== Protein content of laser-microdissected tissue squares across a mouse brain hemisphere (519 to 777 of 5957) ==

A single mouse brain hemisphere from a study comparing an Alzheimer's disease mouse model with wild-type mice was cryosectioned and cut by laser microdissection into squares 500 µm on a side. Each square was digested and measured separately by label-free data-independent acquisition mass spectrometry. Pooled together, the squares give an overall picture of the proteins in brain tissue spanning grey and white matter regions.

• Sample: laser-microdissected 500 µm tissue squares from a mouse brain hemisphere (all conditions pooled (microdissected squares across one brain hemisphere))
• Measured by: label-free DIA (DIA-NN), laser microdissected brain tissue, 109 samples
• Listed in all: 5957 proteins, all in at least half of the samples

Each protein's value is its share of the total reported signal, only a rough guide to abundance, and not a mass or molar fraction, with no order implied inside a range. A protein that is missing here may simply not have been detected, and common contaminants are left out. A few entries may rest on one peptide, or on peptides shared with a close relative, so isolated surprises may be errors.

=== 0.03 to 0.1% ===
gene_name,protein_name
Acot9,"Acyl-coenzyme A thioesterase 9, mitochondrial"
Add3,Gamma-adducin
Ahcyl1,S-adenosylhomocysteine hydrolase-like protein 1
Akr1b1,Aldo-keto reductase family 1 member B1
Akr7a2,Aflatoxin B1 aldehyde reductase member 2
Ap1b1,AP-1 complex subunit beta-1
Arl6ip5,PRA1 family protein 3
Arpc2,Actin-related protein 2/3 complex subunit 2
Arrb1,Beta-arrestin-1
Atl1,Atlastin-1
Atp2b4,Plasma membrane calcium-transporting ATPase 4
Atp6v1g2,V-type proton ATPase subunit G 2
Atp8a1,Phospholipid-transporting ATPase IA
Auh,"Methylglutaconyl-CoA hydratase, mitochondrial"
Bdh1,"D-beta-hydroxybutyrate dehydrogenase, mitochondrial"
Cab39,Calcium-binding protein 39
Camkv,CaM kinase-like vesicle-associated protein
Cct4,T-complex protein 1 subunit delta
Cct5,T-complex protein 1 subunit epsilon
Cisd1,CDGSH iron-sulfur domain-containing protein 1
Clta,Clathrin light chain A
Cndp2,Cytosolic non-specific dipeptidase
Cpz,Carboxypeptidase Z
Ctnnb1,Catenin beta-1
Ddost,Dolichyl-diphosphooligosaccharide--protein glycosyltransferase 48 kDa subunit
Ddx1,ATP-dependent RNA helicase DDX1
Ddx3x,ATP-dependent RNA helicase DDX3X
Ddx5,Probable ATP-dependent RNA helicase DDX5
Decr1,"2,4-dienoyl-CoA reductase [(3E)-enoyl-CoA-producing], mitochondrial"
Dnaja2,DnaJ homolog subfamily A member 2
Echs1,"Enoyl-CoA hydratase, mitochondrial"
Endod1,Endonuclease domain-containing 1 protein
Etfb,Electron transfer flavoprotein subunit beta
Fasn,Fatty acid synthase
Fis1,Mitochondrial fission 1 protein
Flot1,Flotillin-1
Fth1,Ferritin heavy chain
Gap43,Neuromodulin
Git1,ARF GTPase-activating protein GIT1
Gnas,Guanine nucleotide-binding protein G(s) subunit alpha isoforms XLas
Hnrnpab,Heterogeneous nuclear ribonucleoprotein A/B
Hnrnph2,Heterogeneous nuclear ribonucleoprotein H2
Hnrnpl,Heterogeneous nuclear ribonucleoprotein L
Homer1,Homer protein homolog 1
Hsp90b1,Endoplasmin
Hsph1,Heat shock protein 105 kDa
Inpp4a,Inositol polyphosphate-4-phosphatase type I A
Kctd16,BTB/POZ domain-containing protein KCTD16
Klc1,Kinesin light chain 1
Kras,GTPase KRas
Lcmt1,Leucine carboxyl methyltransferase 1
Letm1,Mitochondrial proton/calcium exchanger protein
Mapre2,Microtubule-associated protein RP/EB family member 2
Mt-Cyb,Cytochrome b
Myh10,Myosin-10
Ncam2,Neural cell adhesion molecule 2
Nckipsd,NCK-interacting protein with SH3 domain
Ncl,Nucleolin
Ndufa5,NADH dehydrogenase [ubiquinone] 1 alpha subcomplex subunit 5
Ndufb1,NADH dehydrogenase [ubiquinone] 1 beta subcomplex subunit 1
Ndufc2,NADH dehydrogenase [ubiquinone] 1 subunit C2
Npm1,Nucleophosmin
Opa1,"Dynamin-like GTPase OPA1, mitochondrial"
Otub1,Ubiquitin thioesterase OTUB1
P4hb,Protein disulfide-isomerase
Pabpc1,Polyadenylate-binding protein 1
Pak1,Serine/threonine-protein kinase PAK 1
Pc,"Pyruvate carboxylase, mitochondrial"
Pcbp2,Poly(rC)-binding protein 2
Pcp4,Calmodulin regulator protein PCP4
Pde1a,"Dual specificity calcium/calmodulin-dependent 3',5'-cyclic nucleotide phosphodiesterase 1A"
Phyhip,Phytanoyl-CoA hydroxylase-interacting protein
Plec,Plectin
Ppp1cb,Serine/threonine-protein phosphatase PP1-beta catalytic subunit
Ppp2r5e,Serine/threonine-protein phosphatase 2A 56 kDa regulatory subunit epsilon isoform
Prkar2a,cAMP-dependent protein kinase type II-alpha regulatory subunit
Prkar2b,cAMP-dependent protein kinase type II-beta regulatory subunit
Prkca,Protein kinase C alpha type
Prkce,Protein kinase C epsilon type
Psap,Prosaposin
Psmc2,26S proteasome regulatory subunit 7
Ptges3,Prostaglandin E synthase 3
Ptprz1,Receptor-type tyrosine-protein phosphatase zeta
Pvalb,Parvalbumin alpha
Pygm,"Glycogen phosphorylase, muscle form"
Rab14,Ras-related protein Rab-14
Rab1a,Ras-related protein Rab-1A
Rab5a,Ras-related protein Rab-5A
Rac1,Ras-related C3 botulinum toxin substrate 1
Rap2a,Ras-related protein Rap-2a
Rdx,Radixin
Rock2,Rho-associated protein kinase 2
Rpn1,Dolichyl-diphosphooligosaccharide--protein glycosyltransferase subunit 1
Rps19,Small ribosomal subunit protein eS19
Rps24,Small ribosomal subunit protein eS24
Rtn3,Reticulon-3
Sec22b,Vesicle-trafficking protein SEC22b
Slc17a7,Vesicular glutamate transporter 1
Slc25a22,Mitochondrial glutamate carrier 1
Slc30a3,Probable proton-coupled zinc antiporter SLC30A3
Slc44a1,Choline transporter-like protein 1
Slc4a10,Sodium-driven chloride bicarbonate exchanger
Slc8a1,Sodium/calcium exchanger 1
Slc8a2,Sodium/calcium exchanger 2
Sncb,Beta-synuclein
Snrpb,Small nuclear ribonucleoprotein-associated protein B
Srcin1,SRC kinase signaling inhibitor 1
Srsf1,Serine/arginine-rich splicing factor 1
Srsf7,Serine/arginine-rich splicing factor 7
Sult4a1,Sulfotransferase 4A1
Syncrip,Heterogeneous nuclear ribonucleoprotein Q
Ttc7b,Tetratricopeptide repeat protein 7B
Txn,Thioredoxin
Vat1,Synaptic vesicle membrane protein VAT-1 homolog
Vps26a,Vacuolar protein sorting-associated protein 26A
Vps45,Vacuolar protein sorting-associated protein 45

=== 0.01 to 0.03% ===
gene_name,protein
Acaa1a,"3-ketoacyl-CoA thiolase A, peroxisomal"
Acadl,"Long-chain specific acyl-CoA dehydrogenase, mitochondrial"
Acsbg1,Long-chain-fatty-acid--CoA ligase ACSBG1
Adap1,ArfGAP with dual PH domains 1
Ahcy,Adenosylhomocysteinase
Ap3d1,AP-3 complex subunit delta-1
Arf6,ADP-ribosylation factor 6
Arpc1a,Actin-related protein 2/3 complex subunit 1A
Asns,Asparagine synthetase [glutamine-hydrolyzing]
Atic,Bifunctional purine biosynthesis protein ATIC
Atxn10,Ataxin-10
Banf1,Barrier-to-autointegration factor
Ca14,Carbonic anhydrase 14
Cacna2d1,Voltage-dependent calcium channel subunit alpha-2/delta-1
Cadm3,Cell adhesion molecule 3
Cbr1,Carbonyl reductase [NADPH] 1
Cd47,Leukocyte surface antigen CD47
Cd82,CD82 antigen
Cdipt,CDP-diacylglycerol--inositol 3-phosphatidyltransferase
Cdk5,Cyclin-dependent kinase 5
Ckap5,Cytoskeleton-associated protein 5
Cltb,Clathrin light chain B
Comt,Catechol O-methyltransferase
Copb1,Coatomer subunit beta
Coro2b,Coronin-2B
Cox6b1,Cytochrome c oxidase subunit 6B1
Cox6c,Cytochrome c oxidase subunit 6C
Cox7a2,"Cytochrome c oxidase subunit 7A2, mitochondrial"
Crtc1,CREB-regulated transcription coactivator 1
Cse1l,Exportin-2
Ddah1,"N(G),N(G)-dimethylarginine dimethylaminohydrolase 1"
Ddb1,DNA damage-binding protein 1
Diras2,GTP-binding protein Di-Ras2
Dpysl4,Dihydropyrimidinase-related protein 4
Dync1li1,Cytoplasmic dynein 1 light intermediate chain 1
Dynlrb1,Dynein light chain roadblock-type 1
Eef1g,Elongation factor 1-gamma
Ehd3,EH domain-containing protein 3
Eif4g1,Eukaryotic translation initiation factor 4 gamma 1
Eif5,Eukaryotic translation initiation factor 5
Elmo2,Engulfment and cell motility protein 2
Epdr1,Mammalian ependymin-related protein 1
Fahd2a,"Oxaloacetate tautomerase Fahd2a, mitochondrial"
Fbxo2,F-box only protein 2
Flot2,Flotillin-2
Gabrb2,Gamma-aminobutyric acid receptor subunit beta-2
Gatd1,Glutamine amidotransferase-like class 1 domain-containing protein 1
Gdpd1,Lysophospholipase D GDPD1
Gm45837,Phosphodiesterase
Gna11,Guanine nucleotide-binding protein subunit alpha-11
Gng10,Guanine nucleotide-binding protein G(I)/G(S)/G(O) subunit gamma-10
Gng7,Guanine nucleotide-binding protein G(I)/G(S)/G(O) subunit gamma-7
Gria2,Glutamate receptor 2
H1-0,Histone H1.0
H1-4,Histone H1.4
Hadhb,"Trifunctional enzyme subunit beta, mitochondrial"
Hnrnpc,Heterogeneous nuclear ribonucleoproteins C1/C2
Hnrnpdl,Heterogeneous nuclear ribonucleoprotein D-like
Hnrnpu,Heterogeneous nuclear ribonucleoprotein U
Hnrnpul2,Heterogeneous nuclear ribonucleoprotein U-like protein 2
Hsd17b10,3-hydroxyacyl-CoA dehydrogenase type-2
Hyou1,Hypoxia up-regulated protein 1
Idh3b,Isocitrate dehydrogenase
Inpp1,Inositol polyphosphate 1-phosphatase
Ipo5,Importin-5
Kcna2,Potassium voltage-gated channel subfamily A member 2
Kif5c,Kinesin heavy chain isoform 5C
Macf1,"Microtubule-actin cross-linking factor 1, isoforms 1/2/3/4"
Me1,NADP-dependent malic enzyme
Micos13,MICOS complex subunit MIC13
Mpp2,MAGUK p55 subfamily member 2
Mtch2,Mitochondrial carrier homolog 2
Myef2,Myelin expression factor 2
Nedd8,Ubiquitin-like protein NEDD8
Nefh,Neurofilament heavy polypeptide
Negr1,Neuronal growth regulator 1
Ngef,Ephexin-1
Npy,Pro-neuropeptide Y
Ola1,Obg-like ATPase 1
Opcml,Opioid-binding protein/cell adhesion molecule-like
Pacs1,Phosphofurin acidic cluster sorting protein 1
Pafah1b1,Platelet-activating factor acetylhydrolase IB subunit beta
Paics,Bifunctional phosphoribosylaminoimidazole carboxylase/phosphoribosylaminoimidazole succinocarboxamide synthetase
Pcsk1n,ProSAAS
Pdcd6,Programmed cell death protein 6
Pdhx,"Pyruvate dehydrogenase protein X component, mitochondrial"
Pi4ka,Phosphatidylinositol 4-kinase alpha
Pitpna,Phosphatidylinositol transfer protein alpha isoform
Pnp,Purine nucleoside phosphorylase
Ppp1r7,Protein phosphatase 1 regulatory subunit 7
Ppp3cb,Serine/threonine-protein phosphatase 2B catalytic subunit beta isoform
Psma4,Proteasome subunit alpha type-4
Psma5,Proteasome subunit alpha type-5
Psmb1,Proteasome subunit beta type-1
Psmb4,Proteasome subunit beta type-4
Psmc5,26S proteasome regulatory subunit 8
Psmc6,26S proteasome regulatory subunit 10B
Psmd11,26S proteasome non-ATPase regulatory subunit 11
Psmd12,26S proteasome non-ATPase regulatory subunit 12
Psmd2,26S proteasome non-ATPase regulatory subunit 2
Ptk2b,Protein-tyrosine kinase 2-beta
Rab6b,Ras-related protein Rab-6B
Rgs6,Regulator of G-protein signaling 6
Rheb,GTP-binding protein Rheb
Rhoa,Transforming protein RhoA
Rpl18,Large ribosomal subunit protein eL18
Rpl23a,Large ribosomal subunit protein uL23
Rplp2,Large ribosomal subunit protein P2
Rps10,Small ribosomal subunit protein eS10
Rps16,Small ribosomal subunit protein uS9
Rps28,Small ribosomal subunit protein eS28
Rps9,Small ribosomal subunit protein uS4
Sacm1l,Phosphatidylinositol-3-phosphatase SAC1
Samm50,Sorting and assembly machinery component 50 homolog
Scg2,Secretogranin-2
Scn2a,Sodium channel protein type 2 subunit alpha
Scrn3,Secernin-3
Septin2,Septin-2
Septin4,Septin-4
Sf1,Splicing factor 1
Sfpq,"Splicing factor, proline- and glutamine-rich"
Slc6a11,Sodium- and chloride-dependent GABA transporter 3
Smap1,Stromal membrane-associated protein 1
Sod1,Superoxide dismutase [Cu-Zn]
Sorbs1,Sorbin and SH3 domain-containing protein 1
Ssb,Lupus La protein homolog
Stoml2,"Stomatin-like protein 2, mitochondrial"
Stx12,Syntaxin-12
Stxbp5l,Syntaxin-binding protein 5-like
Sv2a,Synaptic vesicle glycoprotein 2A
Sv2b,Synaptic vesicle glycoprotein 2B
Tcp1,T-complex protein 1 subunit alpha
Timm50,Mitochondrial import inner membrane translocase subunit TIM50
Tmem65,Transmembrane protein 65
Tmx2,Thioredoxin-related transmembrane protein 2
Trap1,"Heat shock protein 75 kDa, mitochondrial"
Txnrd1,"Thioredoxin reductase 1, cytoplasmic"
U2af2,Splicing factor U2AF 65 kDa subunit
Ubxn6,UBX domain-containing protein 6
Vapa,Vesicle-associated membrane protein-associated protein A
Vcan,Versican core protein
Vps29,Vacuolar protein sorting-associated protein 29
Wdr7,WD repeat-containing protein 7